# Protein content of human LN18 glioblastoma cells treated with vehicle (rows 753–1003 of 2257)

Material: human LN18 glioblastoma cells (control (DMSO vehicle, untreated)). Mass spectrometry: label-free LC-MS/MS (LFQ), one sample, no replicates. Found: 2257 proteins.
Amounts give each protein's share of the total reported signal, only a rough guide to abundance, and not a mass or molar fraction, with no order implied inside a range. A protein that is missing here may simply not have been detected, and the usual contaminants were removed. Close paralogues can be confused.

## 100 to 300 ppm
gene	protein
AAR2	Protein AAR2 homolog
ABCF2	ATP-binding cassette sub-family F member 2
ACAT1	Acetyl-CoA acetyltransferase, mitochondrial
ACOT7	Cytosolic acyl coenzyme A thioester hydrolase
ACTR1A	Alpha-centractin
ADH5	Alcohol dehydrogenase class-3
ADPRS	ADP-ribosylhydrolase ARH3
AFG3L2	Mitochondrial inner membrane m-AAA protease component AFG3L2
AIFM1	Apoptosis-inducing factor 1, mitochondrial
AIMP1	Aminoacyl tRNA synthase complex-interacting multifunctional protein 1
AIP	AH receptor-interacting protein
AK3	GTP:AMP phosphotransferase AK3, mitochondrial
ALDH18A1	Delta-1-pyrroline-5-carboxylate synthase
ALDH2	Aldehyde dehydrogenase, mitochondrial
ANLN	Anillin
ANP32E	Acidic leucine-rich nuclear phosphoprotein 32 family member E
AP1G1	AP-1 complex subunit gamma-1
ARF1/ARF3	ADP-ribosylation factor 1
ARL8B	ADP-ribosylation factor-like protein 8B
ARPC1B	Actin-related protein 2/3 complex subunit 1B
ARPC5	Actin-related protein 2/3 complex subunit 5
ASPH	Aspartyl/asparaginyl beta-hydroxylase
ATAD3A	ATPase family AAA domain-containing protein 3A
ATL3	Atlastin-3
ATXN2L	Ataxin-2-like protein
BAG6	Large proline-rich protein BAG6
BCAS2	Pre-mRNA-splicing factor SPF27
BCLAF1	Bcl-2-associated transcription factor 1
BLVRA	Biliverdin reductase A
CALD1	Caldesmon
CAND1	Cullin-associated NEDD8-dissociated protein 1
CAPN1	Calpain-1 catalytic subunit
CBFB	Core-binding factor subunit beta
CBX1	Chromobox protein homolog 1
CD59	CD59 glycoprotein
CHCHD2/CHCHD2P9	Coiled-coil-helix-coiled-coil-helix domain-containing protein 2
CHCHD3	MICOS complex subunit MIC19
CHD4	Chromodomain-helicase-DNA-binding protein 4
CMPK1	UMP-CMP kinase
CNOT9	CCR4-NOT transcription complex subunit 9
COL6A3	Collagen alpha-3(VI) chain
COPA	Coatomer subunit alpha
COPB2	Coatomer subunit beta'
COPS3	COP9 signalosome complex subunit 3
COX5B	Cytochrome c oxidase subunit 5B, mitochondrial
CPD	Carboxypeptidase D
CPNE3	Copine-3
CRK	Adapter molecule crk
CRTAP	Cartilage-associated protein
CSNK2A1/CSNK2A3	Casein kinase II subunit alpha
CSTF2	Cleavage stimulation factor subunit 2
CUTA	Protein CutA
CYB5B	Cytochrome b5 type B
CYB5R3	NADH-cytochrome b5 reductase 3
DBI	Acyl-CoA-binding protein
DBNL	Drebrin-like protein
DCTN2	Dynactin subunit 2
DCTN3	Dynactin subunit 3
DDB1	DNA damage-binding protein 1
DDX17	Probable ATP-dependent RNA helicase DDX17
DDX18	ATP-dependent RNA helicase DDX18
DDX39A	ATP-dependent RNA helicase DDX39A
DDX6	Probable ATP-dependent RNA helicase DDX6
DHFR	Dihydrofolate reductase
DKC1	H/ACA ribonucleoprotein complex subunit DKC1
DNAJB6	DnaJ homolog subfamily B member 6
DNAJC7	DnaJ homolog subfamily C member 7
DNAJC8	DnaJ homolog subfamily C member 8
DUT	Deoxyuridine 5'-triphosphate nucleotidohydrolase, mitochondrial
DYNC1LI2	Cytoplasmic dynein 1 light intermediate chain 2
EBNA1BP2	Probable rRNA-processing protein EBP2
EIF2A	Eukaryotic translation initiation factor 2A
EIF2AK2	Interferon-induced, double-stranded RNA-activated protein kinase
EIF3K	Eukaryotic translation initiation factor 3 subunit K
EIF4E	Eukaryotic translation initiation factor 4E
EIF4G2	Eukaryotic translation initiation factor 4 gamma 2
ENO2	Gamma-enolase
ERO1A	ERO1-like protein alpha
ERP44	Endoplasmic reticulum resident protein 44
ESD	S-formylglutathione hydrolase
FARSB	Phenylalanine--tRNA ligase beta subunit
FKBP2	Peptidyl-prolyl cis-trans isomerase FKBP2
FKBP4	Peptidyl-prolyl cis-trans isomerase FKBP4
G3BP2	Ras GTPase-activating protein-binding protein 2
GABARAPL2	Gamma-aminobutyric acid receptor-associated protein-like 2
GAR1	H/ACA ribonucleoprotein complex subunit 1
GDI1	Rab GDP dissociation inhibitor alpha
GIGYF2	GRB10-interacting GYF protein 2
GLOD4	Glyoxalase domain-containing protein 4
GNAS	Guanine nucleotide-binding protein G(s) subunit alpha isoforms XLas
GNG12	Guanine nucleotide-binding protein G(I)/G(S)/G(O) subunit gamma-12
GPS1	COP9 signalosome complex subunit 1
GPX8	Probable glutathione peroxidase 8
GTF2I	General transcription factor II-I
HADHA	Trifunctional enzyme subunit alpha, mitochondrial
HADHB	Trifunctional enzyme subunit beta, mitochondrial
HAT1	Histone acetyltransferase type B catalytic subunit
HEXB	Beta-hexosaminidase subunit beta
HK1	Hexokinase-1
HP1BP3	Heterochromatin protein 1-binding protein 3
IDH3A	Isocitrate dehydrogenase [NAD] subunit alpha, mitochondrial
IK	Protein Red
IKBIP	Inhibitor of nuclear factor kappa-B kinase-interacting protein
ITGB1	Integrin beta-1
JPT1	Jupiter microtubule associated homolog 1
KIF4A	Chromosome-associated kinesin KIF4A
KPNA1	Importin subunit alpha-5
KPNA3	Importin subunit alpha-4
KPNA6	Importin subunit alpha-7
KTN1	Kinectin
LMAN1	Protein ERGIC-53
LONP1	Lon protease homolog, mitochondrial
LRRFIP1	Leucine-rich repeat flightless-interacting protein 1
MACROH2A1	Core histone macro-H2A.1
MAGOH/MAGOHB	Protein mago nashi homolog
MAP4	Microtubule-associated protein 4
MAPK1	Mitogen-activated protein kinase 1
MCTS1/MCTS2	Malignant T-cell-amplified sequence 1
MESD	LRP chaperone MESD
MTDH	Protein LYRIC
MYLK	Myosin light chain kinase, smooth muscle
MYO1C	Unconventional myosin-Ic
NAP1L4	Nucleosome assembly protein 1-like 4
NDRG1	Protein NDRG1
NHP2	H/ACA ribonucleoprotein complex subunit 2
NMT1	Glycylpeptide N-tetradecanoyltransferase 1
NOC2L	Nucleolar complex protein 2 homolog
NOLC1	Nucleolar and coiled-body phosphoprotein 1
NOP16	Nucleolar protein 16
NOP2	28S rRNA (cytosine(4447)-C(5))-methyltransferase
NRDC	Nardilysin
NSF	Vesicle-fusing ATPase
NUMA1	Nuclear mitotic apparatus protein 1
NUP155	Nuclear pore complex protein Nup155
NUP37	Nucleoporin Nup37
PABPN1	Polyadenylate-binding protein 2
PACSIN2	Protein kinase C and casein kinase substrate in neurons protein 2
PAFAH1B1	Platelet-activating factor acetylhydrolase IB subunit beta
PAIP1	Polyadenylate-binding protein-interacting protein 1
PBDC1	Protein PBDC1
PDCD6	Programmed cell death protein 6
PDHA1	Pyruvate dehydrogenase E1 component subunit alpha, somatic form, mitochondrial
PDLIM7	PDZ and LIM domain protein 7
PFAS	Phosphoribosylformylglycinamidine synthase
PFDN1	Prefoldin subunit 1
PFDN5	Prefoldin subunit 5
PFKP	ATP-dependent 6-phosphofructokinase, platelet type
PHF5A	PHD finger-like domain-containing protein 5A
PHF6	PHD finger protein 6
PHPT1	14 kDa phosphohistidine phosphatase
PIN4	Peptidyl-prolyl cis-trans isomerase NIMA-interacting 4
PNP	Purine nucleoside phosphorylase
POFUT1	GDP-fucose protein O-fucosyltransferase 1
PPIF	Peptidyl-prolyl cis-trans isomerase F, mitochondrial
PPIH	Peptidyl-prolyl cis-trans isomerase H
PPIL1	Peptidyl-prolyl cis-trans isomerase-like 1
PPP1CB	Serine/threonine-protein phosphatase PP1-beta catalytic subunit
PPP1CC	Serine/threonine-protein phosphatase PP1-gamma catalytic subunit
PPP2CA/PPP2CB	Serine/threonine-protein phosphatase 2A catalytic subunit alpha isoform
PPP3CA	Protein phosphatase 3 catalytic subunit alpha
PRC1	Protein regulator of cytokinesis 1
PRDX5	Peroxiredoxin-5, mitochondrial
PRKAR2A	cAMP-dependent protein kinase type II-alpha regulatory subunit
PRPF6	Pre-mRNA-processing factor 6
PSMB4	Proteasome subunit beta type-4
PSMB8	Proteasome subunit beta type-8
PSMC4	26S proteasome regulatory subunit 6B
PSMD1	26S proteasome non-ATPase regulatory subunit 1
PSMD12	26S proteasome non-ATPase regulatory subunit 12
PSMD7	26S proteasome non-ATPase regulatory subunit 7
PSMD9	26S proteasome non-ATPase regulatory subunit 9
PSME2	Proteasome activator complex subunit 2
PTGR1	Prostaglandin reductase 1
PTPN1	Tyrosine-protein phosphatase non-receptor type 1
PXN	Paxillin
RAB13	Ras-related protein Rab-13
RAB8A	Ras-related protein Rab-8A
RBBP7	Histone-binding protein RBBP7
RBM3	RNA-binding protein 3
RBM39	RNA-binding protein 39
RBM4	RNA-binding protein 4
RDX	Radixin
REEP5	Receptor expression-enhancing protein 5
RPA1	Replication protein A 70 kDa DNA-binding subunit
RPS29	Small ribosomal subunit protein uS14
RRM1	Ribonucleoside-diphosphate reductase large subunit
RRP12	RRP12-like protein
S100A2	Protein S100-A2
SAR1B	Small COPII coat GTPase SAR1B
SBDS	Ribosome maturation protein SBDS
SCP2	Sterol carrier protein 2
SDHA	Succinate dehydrogenase [ubiquinone] flavoprotein subunit, mitochondrial
SEC13	Protein SEC13 homolog
SEC22B	Vesicle-trafficking protein SEC22b
SEC23A	Protein transport protein Sec23A
SEC61G	Protein transport protein Sec61 subunit gamma
SF3A2	Splicing factor 3A subunit 2
SF3A3	Splicing factor 3A subunit 3
SF3B4	Splicing factor 3B subunit 4
SF3B5	Splicing factor 3B subunit 5
SH3BGRL3	SH3 domain-binding glutamic acid-rich-like protein 3
SLC25A11	Mitochondrial 2-oxoglutarate/malate carrier protein
SLC25A13	Electrogenic aspartate/glutamate antiporter SLC25A13, mitochondrial
SMARCA5	SWI/SNF-related matrix-associated actin-dependent regulator of chromatin subfamily A member 5
SNAP23	Synaptosomal-associated protein 23
SNRNP40	U5 small nuclear ribonucleoprotein 40 kDa protein
SNRPA1	U2 small nuclear ribonucleoprotein A'
SPAG9	C-Jun-amino-terminal kinase-interacting protein 4
SPCS2	Signal peptidase complex subunit 2
SPCS3	Signal peptidase complex subunit 3
SPTAN1	Spectrin alpha chain, non-erythrocytic 1
SRM	Spermidine synthase
SRPRB	Signal recognition particle receptor subunit beta
SRRT	Serrate RNA effector molecule homolog
SRSF5	Serine/arginine-rich splicing factor 5
SSB	Lupus La protein
STAU1	Double-stranded RNA-binding protein Staufen homolog 1
SUCLA2	Succinate--CoA ligase [ADP-forming] subunit beta, mitochondrial
SUGT1	Protein SGT1 homolog
SUMO1/SUMO1P1	Small ubiquitin-related modifier 1
SURF4	Surfeit locus protein 4
TCOF1	Treacle protein
TFAM	Transcription factor A, mitochondrial
THRAP3	Thyroid hormone receptor-associated protein 3
TIMM13	Mitochondrial import inner membrane translocase subunit Tim13
TMEM33	Transmembrane protein 33
TOMM22	Mitochondrial import receptor subunit TOM22 homolog
TOP2A	DNA topoisomerase 2-alpha
TPM1	Tropomyosin alpha-1 chain
TRA2A	Transformer-2 protein homolog alpha
TRAP1	Heat shock protein 75 kDa, mitochondrial
TRAPPC3	Trafficking protein particle complex subunit 3
TRIP13	Pachytene checkpoint protein 2 homolog
TUBA4A	Tubulin alpha-4A chain
TUBB4A	Tubulin beta-4A chain
TWF2	Twinfilin-2
TXLNA	Alpha-taxilin
UBA2	SUMO-activating enzyme subunit 2
UBE2I	SUMO-conjugating enzyme UBC9
UCHL3	Ubiquitin carboxyl-terminal hydrolase isozyme L3
UMPS	Uridine 5'-monophosphate synthase
UQCR10	Cytochrome b-c1 complex subunit 9
UQCRC2	Cytochrome b-c1 complex subunit 2, mitochondrial
UQCRFS1/UQCRFS1P1	Cytochrome b-c1 complex subunit Rieske, mitochondrial
USO1	General vesicular transport factor p115
VAPB	Vesicle-associated membrane protein-associated protein B/C
VBP1	Prefoldin subunit 3
VTA1	Vacuolar protein sorting-associated protein VTA1 homolog
YTHDF3	YTH domain-containing family protein 3
ZNRD2	Protein ZNRD2
ZPR1	Zinc finger protein ZPR1